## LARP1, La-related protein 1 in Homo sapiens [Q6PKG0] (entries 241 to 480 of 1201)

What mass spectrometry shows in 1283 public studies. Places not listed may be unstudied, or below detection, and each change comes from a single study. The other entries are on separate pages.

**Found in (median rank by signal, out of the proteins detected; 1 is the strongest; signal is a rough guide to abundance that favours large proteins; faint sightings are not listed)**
- KM12C cells	#980 of 6800 (1 study)
- iPSC-derived cortical neurons	#890 of 5500 (2 studies, 410 to 1400)
- U937 cells	#880 of 5400 (6 studies, 520 to 1800)
- KG-1a cells	#930 of 6000 (1 study)
- Merkel cell carcinoma xenograft tumor (Homo sapiens with Mus musculus)	#1200 of 11000 (1 study)
- NT2-D1 cells	#840 of 4800 (1 study)
- Huh7 cells	#1000 of 7200 (11 studies, middle half 870 to 1500)
- urothelial tumor cells	#740 of 3700 (1 study)
- JeKo-1 cells	#900 of 5500 (1 study)
- intrahepatic cholangiocarcinoma cell lines	#630 of 2700 (1 study)
- WPMY-1 cells	#680 of 3100 (1 study)
- cancer-associated fibroblasts	#1000 of 6700 (2 studies, 620 to 1400)
- brain endothelial cells	#1100 of 8500 (1 study)
- Calu-3 cells (Homo sapiens with Severe acute respiratory syndrome coronavirus 2)	#1100 of 7400 (4 studies, 300 to 1400)
- umbilical vein endothelial cells	#900 of 5400 (5 studies, 400 to 1100)
- KM12SM cells	#1000 of 6700 (1 study)
- CD34+ hematopoietic stem/progenitor cells	#1000 of 7000 (1 study)
- HEL cells	#920 of 5500 (1 study)
- THP-1 cells	#850 of 4600 (18 studies, middle half 780 to 1500)
- lentoid bodies	#1200 of 8700 (1 study)
- SW620 cells	#1000 of 6500 (5 studies, 790 to 1300)
- CaOV3 cells	#890 of 5000 (1 study)
- BLM cells	#1100 of 7700 (1 study)
- pluripotent stem cells	#940 of 5600 (1 study)
- 22Rv1 cells	#890 of 5100 (9 studies, middle half 610 to 1100)
- MRC-5 cells (Homo sapiens with Simian adenovirus Y25 with Severe acute respiratory syndrome coronavirus 2)	#960 of 5900 (1 study)
- MO3.13 cells	#640 of 2600 (2 studies, 490 to 790)
- OV81.2 cells	#1100 of 7200 (1 study)
- HMy2.C1R cells	#1100 of 7700 (1 study)
- HPNE cells	#890 of 4900 (1 study)
- H4 cells	#910 of 5100 (1 study)
- foreskin fibroblasts	#700 of 3000 (3 studies, 550 to 1200)
- PNT1A cells	#930 of 5300 (1 study)
- Panc-1 cells	#1000 of 6200 (6 studies, 560 to 1600)
- HD-MB03 cells	#840 of 4300 (2 studies, 680 to 1000)
- kidney endothelial cells	#1200 of 8500 (1 study)
- SU.86.86 cells	#1100 of 7900 (1 study)
- SW480 cells	#1000 of 6700 (8 studies, middle half 910 to 1200)
- SH-SY5Y cells	#1100 of 7100 (15 studies, middle half 870 to 1500)
- HFF-1 cells (Homo sapiens with Human betaherpesvirus 5)	#920 of 5100 (1 study)
- HMC3 cells	#1200 of 8100 (2 studies, 810 to 1500)
- lung endothelial cells	#1200 of 8500 (1 study)
- aortic smooth muscle cells	#940 of 5300 (1 study)
- A673 cells	#990 of 5900 (2 studies, 760 to 1200)
- ERα-CALUX cells	#890 of 4700 (1 study)
- HepG2 cells	#990 of 5800 (21 studies, middle half 830 to 1300)
- MAST109 cells	#1200 of 8700 (1 study)
- liver sinusoidal endothelial cells	#1100 of 6800 (1 study)
- Calu-3 cells	#1100 of 7400 (2 studies)
- iPSC-derived neurons	#1100 of 6800 (6 studies, 110 to 1500)
- aortic endothelial cells	#1000 of 6100 (2 studies, 900 to 1200)
- MelJuSo cells	#940 of 5000 (2 studies, 700 to 1200)
- cortical organoids	#920 of 4900 (4 studies, 640 to 1900)
- SEM cells	#1200 of 8100 (1 study)
- KURAMOCHI cells	#950 of 5100 (1 study)
- neuroblastoma cells	#690 of 2700 (2 studies, 640 to 740)
- bronchial epithelial cells (Homo sapiens with Severe acute respiratory syndrome-related coronavirus)	#980 of 5400 (1 study)
- BxPC-3 cells	#770 of 3300 (3 studies, 770 to 1500)
- HT-1080 cells	#950 of 5000 (5 studies, 540 to 2700)
- MEG-01 cells	#1200 of 7300 (2 studies, 730 to 1600)
- N/TERT keratinocytes	#920 of 4700 (1 study)
- H1688 cells	#630 of 2200 (1 study)
- BE(2)-C cells	#1000 of 5400 (2 studies, 980 to 1000)
- MRC-5 cells	#930 of 4700 (2 studies, 820 to 1000)
- OVCAR-3 cells	#1200 of 7300 (3 studies, 970 to 2300)
- pancreatic islets	#930 of 4700 (3 studies, 790 to 1300)
- DAOY cells	#1000 of 5900 (2 studies, 1000 to 1100)
- pancreas	#820 of 3600 (6 studies, 490 to 2200)
- fibroblasts	#1000 of 5700 (6 studies, 330 to 1500)
- T47D cells	#900 of 4300 (8 studies, middle half 760 to 1100)
- UPMM3 cells	#780 of 3200 (1 study)
- premotor cortex	#840 of 3700 (1 study)
- epithelial cells	#740 of 2900 (1 study)
- BT-474 cells	#1100 of 5800 (4 studies, 870 to 1600)
- bronchial epithelial cells (Homo sapiens with Severe acute respiratory syndrome coronavirus 2)	#1000 of 5400 (1 study)
- valve interstitial cells	#1200 of 7600 (1 study)
- NCI-H1650 cells	#810 of 3300 (1 study)
- hematopoietic stem cells	#820 of 3500 (1 study)
- SaOS-2 cells	#1200 of 7000 (1 study)
- Mast97 cells	#1300 of 8700 (1 study)
- AsPC-1 cells	#890 of 4000 (3 studies, 710 to 1500)
- glioblastoma cells	#1100 of 6400 (5 studies, 500 to 1800)
- RD cells	#1200 of 7700 (2 studies)
- dermal fibroblasts	#1100 of 5700 (9 studies, middle half 870 to 1800)
- H1944 cells	#730 of 2700 (1 study)
- acute myeloid leukemia cells	#930 of 4300 (1 study)
- MDA-MB-231 cells	#980 of 4700 (35 studies, middle half 650 to 1200)
- EGI-1 cells	#1100 of 5800 (1 study)
- imBMEP-A cells	#840 of 3500 (1 study)
- AML cells	#1100 of 5800 (4 studies, 190 to 3000)
- Ishikawa cells	#1000 of 5400 (2 studies, 620 to 1500)
- C3A cells	#840 of 3400 (1 study)
- pancreatic cancer cells	#1100 of 6300 (3 studies, 450 to 1400)
- colon organoids	#1100 of 5400 (2 studies, 750 to 1400)
- RPE1 cells	#890 of 3800 (4 studies, 550 to 1200)
- mesenchymal stem cells	#1000 of 4800 (4 studies, 370 to 1500)
- NCI-H2030 cells	#1100 of 5600 (2 studies, 1000 to 1200)
- HCT116 cells	#1100 of 5600 (30 studies, middle half 840 to 1200)
- NCH82 cells	#740 of 2600 (1 study)
- THP-1 macrophages	#1000 of 4900 (9 studies, middle half 760 to 1200)
- A549 cells (Homo sapiens with Severe acute respiratory syndrome coronavirus 2)	#940 of 4100 (4 studies, 620 to 1400)
- EA.hy926 cells	#1300 of 7900 (2 studies, 1200 to 1400)
- perirhinal cortex	#1000 of 4900 (1 study)
- Expi293F cells	#860 of 3400 (1 study)
- MM.1S cells	#1100 of 5400 (7 studies, 280 to 2000)
- A375R cells	#1100 of 5600 (1 study)
- hESC-derived organoids	#1300 of 7200 (1 study)
- ARPE-19 cells	#1200 of 6600 (2 studies, 780 to 1600)
- liver endothelial cells	#1400 of 8400 (1 study)
- MV4-11 cells	#1200 of 6300 (6 studies, 520 to 1400)
- neural progenitor cells	#1100 of 5700 (5 studies, 430 to 2000)
- choroid plexus organoids	#1200 of 6300 (1 study)
- brain organoids (Homo sapiens with Oropouche virus)	#1100 of 5200 (1 study)
- N/TERT-1 keratinocytes	#1200 of 6900 (1 study)
- cardiac endothelial cells	#1400 of 8400 (1 study)
- SK-OV-3 cells	#1000 of 4400 (4 studies, 500 to 1200)
- T24 cells	#1000 of 4400 (4 studies, 280 to 1200)
- iPSC-derived cardiac cells	#1300 of 6800 (1 study)
- midbrain organoids	#1000 of 4400 (2 studies, 740 to 1300)
- limbal epithelial stem cells	#980 of 4100 (1 study)
- hTERT RPE-1 cells	#1300 of 7100 (3 studies, 410 to 1500)
- Burkitt lymphoma tumor	#1100 of 4900 (1 study)
- KG-1 cells	#1200 of 6000 (1 study)
- T cells	#1000 of 4200 (6 studies, 180 to 1500)
- CA1 region of hippocampus	#1100 of 5300 (1 study)
- H226 cells	#860 of 3100 (1 study)
- ovarian carcinoma	#1000 of 4400 (1 study)
- DLD-1 cells	#1000 of 4200 (8 studies, middle half 830 to 1200)
- SK-MEL-147 cells	#1400 of 8000 (1 study)
- pancreatic cancer cell lines	#920 of 3500 (1 study)
- NIH:OVCAR-3 cells	#1100 of 4900 (1 study)
- HUVEC	#1200 of 6300 (6 studies, 900 to 1400)
- astrocytes (Homo sapiens with Severe acute respiratory syndrome coronavirus 2)	#1200 of 5600 (1 study)
- HPAC cells	#1000 of 4300 (2 studies, 640 to 1400)
- BeWo b30 cells	#1000 of 4000 (1 study)
- blood outgrowth endothelial cells	#1500 of 8300 (1 study)
- synovial membrane	#1300 of 7000 (1 study)
- H1975 cells	#880 of 3000 (1 study)
- synovial fibroblasts	#1000 of 4100 (2 studies, 780 to 1300)
- AC16 cells	#1300 of 6500 (2 studies, 1000 to 1600)
- MCF7 cells	#1000 of 4200 (36 studies, middle half 680 to 1200)
- H1792 cells	#860 of 2900 (1 study)
- UPMM2 cells	#870 of 3000 (1 study)
- SK-N-BE(2)-C cells	#1100 of 4700 (1 study)
- C-33 A cells	#590 of 1400 (1 study)
- trophectoderm stem cells	#880 of 3000 (1 study)
- OE33 cells	#1100 of 4600 (2 studies, 1000 to 1200)
- HGEK-16 gingival keratinocytes	#900 of 3100 (1 study)
- MNT-1 cells	#1200 of 5800 (2 studies, 930 to 1500)
- QBI-293 cells	#1400 of 7000 (1 study)
- astrocytes (Homo sapiens with Human immunodeficiency virus 1 with Severe acute respiratory syndrome coronavirus 2)	#1200 of 5600 (1 study)
- OMM2.5 cells	#950 of 3400 (1 study)
- 451Lu cells	#1000 of 4000 (1 study)
- medulloblastoma tumor	#1500 of 8300 (1 study)
- prostate tumor orthograft (Homo sapiens with Mus musculus)	#890 of 3000 (1 study)
- NCI-H1975 cells	#1200 of 5500 (2 studies, 1100 to 1300)
- MCF7-TR cells	#920 of 3100 (1 study)
- C-28/I2 cells	#1000 of 3800 (1 study)
- Huh7 xenograft tumor (Homo sapiens with Mus musculus)	#1100 of 4400 (1 study)
- AMO-1 cells	#1000 of 3900 (2 studies, 440 to 1600)
- HCT-15 cells	#1300 of 5900 (2 studies, 190 to 2300)
- metastatic pancreatic ductal adenocarcinoma tumor	#1400 of 7000 (1 study)
- CD4+ T cells	#1200 of 5200 (4 studies, 880 to 1800)
- C1R cells	#780 of 2200 (1 study)
- PC-3 cells	#1200 of 5200 (9 studies, middle half 1100 to 1600)
- IMR-32 cells	#940 of 3200 (1 study)
- coronary artery endothelial cells	#1200 of 4700 (3 studies, 1100 to 1500)
- iPSC-derived midbrain progenitor cells	#1400 of 6700 (1 study)
- kidney tubulointerstitium	#1400 of 6800 (1 study)
- H4 neuroglioma cells	#990 of 3500 (1 study)
- medulloblastoma	#1500 of 7700 (2 studies, 1400 to 1500)
- 2102Ep cells	#950 of 3200 (1 study)
- OCI-AML3 cells	#1100 of 4100 (3 studies, 670 to 1700)
- CD8+ CAR-T cells	#1300 of 6400 (1 study)
- organotypic epidermis	#1400 of 6700 (1 study)
- VM-Cub-1 cells	#830 of 2400 (1 study)
- U-87 MG cells	#1200 of 5200 (4 studies, 760 to 1600)
- CD34+ bone marrow cells	#1100 of 4100 (1 study)
- EBC-1 cells	#1200 of 5000 (2 studies)
- RCC4 cells	#1400 of 6300 (1 study)
- UMRC-2 cells	#840 of 2400 (1 study)
- skin fibroblasts	#1100 of 4100 (9 studies, middle half 850 to 1700)
- temporal cortex	#1200 of 4800 (2 studies, 1100 to 1300)
- HFF-1 cells	#1200 of 4700 (4 studies, 960 to 1500)
- hippocampus	#1100 of 4200 (3 studies, 1000 to 1200)
- enteroids	#1400 of 6300 (1 study)
- dentate gyrus	#1200 of 4900 (1 study)
- brain microvascular endothelial cells	#1200 of 4900 (5 studies, 950 to 1400)
- MKL-1 cells (Homo sapiens with Merkel cell polyomavirus)	#1100 of 3900 (1 study)
- B cells	#1200 of 4400 (2 studies, 960 to 1400)
- SF188 cells	#920 of 2800 (1 study)
- melanoma	#1500 of 7300 (3 studies, 1000 to 1600)
- LX-2 cells	#1500 of 7300 (2 studies, 1400 to 1700)
- cerebral organoids	#1400 of 6500 (6 studies, 990 to 1900)
- entorhinal cortex	#1200 of 4800 (1 study)
- WaGa cells (Homo sapiens with Merkel cell polyomavirus)	#1100 of 4200 (1 study)
- prostate cancer organoids	#1500 of 7100 (1 study)
- SNU-475 cells	#570 of 1000 (1 study)
- DU145 cells	#1400 of 6200 (2 studies, 1000 to 1800)
- ACH-3P cells	#910 of 2600 (1 study)
- bone marrow mesenchymal stromal cells	#1200 of 4800 (2 studies, 1000 to 1500)
- OCI-AML2 cells	#1300 of 5200 (2 studies, 580 to 2000)
- pluripotent stem cell-derived neurons	#1100 of 4100 (1 study)
- reticulocytes	#620 of 1200 (1 study)
- HEK293A cells	#1200 of 4400 (1 study)
- hepatic stellate cells	#1400 of 6400 (1 study)
- WI-38 cells	#910 of 2500 (1 study)
- HGEK-16 gingival keratinocytes (Homo sapiens with Aggregatibacter aphrophilus with Aggregatibacter actinomycetemcomitans)	#1000 of 3300 (1 study)
- oral squamous cell carcinoma	#1200 of 4600 (1 study)
- white matter	#1300 of 5200 (2 studies, 950 to 1700)
- ABC-1 cells	#1100 of 3300 (1 study)
- bronchial epithelial cells	#1100 of 3700 (3 studies, 930 to 2400)
- OCI cells	#990 of 2900 (1 study)
- LS174T cells	#1300 of 4700 (2 studies, 1200 to 1300)
- SK-MEL-239 cells	#1300 of 4700 (1 study)
- BT12 cells	#900 of 2400 (1 study)
- hippocampal graft (Homo sapiens with Mus musculus)	#1600 of 7600 (1 study)
- AGS cells	#1300 of 5300 (3 studies, 1300 to 1900)
- induced hepatocytes	#1400 of 5900 (1 study)
- esophagus	#1400 of 5800 (3 studies, 1200 to 1500)
- HGEK-16 gingival keratinocytes (Homo sapiens with Aggregatibacter aphrophilus)	#1100 of 3300 (1 study)
- RD cells (Homo sapiens with Enterovirus A71)	#950 of 2600 (1 study)
- low-density neutrophils	#1100 of 3200 (1 study)
- activated CD4+ T cells	#1100 of 3400 (1 study)
- BT-20 cells	#1500 of 6000 (2 studies, 870 to 2000)
- A549-ACE2 cells (Homo sapiens with Severe acute respiratory syndrome-related coronavirus)	#1400 of 5700 (1 study)
- pancreatic stellate cells	#1200 of 4200 (1 study)
- spleen	#1100 of 3200 (1 study)
- brain	#1400 of 5100 (3 studies, 1300 to 1800)
- CuFi-5 cells	#1200 of 3700 (1 study)
- 143B cells	#1300 of 4500 (1 study)
- LNCaP-abl cells	#830 of 1900 (1 study)
- trophoblast stem cells	#1400 of 5200 (2 studies, 1100 to 1700)
- SeAx cells	#1100 of 3500 (1 study)
- MKN cells	#920 of 2200 (1 study)
- HSMM-C3 cells	#1200 of 4100 (1 study)
- NBL-S cells	#1200 of 3900 (1 study)
- peripheral blood AML blasts	#1500 of 5500 (1 study)
- bone marrow mesenchymal progenitor cells	#1200 of 3500 (1 study)
- peripheral blood leukemia cells	#1500 of 5600 (3 studies, 1400 to 1600)